# Os12g0540900 – tryptophan--tRNA ligase in Oryza sativa

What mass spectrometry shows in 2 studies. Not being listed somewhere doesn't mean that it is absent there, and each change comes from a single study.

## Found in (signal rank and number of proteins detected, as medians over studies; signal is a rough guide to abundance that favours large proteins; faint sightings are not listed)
seed | #500 of 6000 (1 study)
seedling | #1300 of 4200 (1 study)

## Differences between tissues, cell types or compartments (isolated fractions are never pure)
Oryza sativa | seed vs leaf | 2.4x higher (n=3)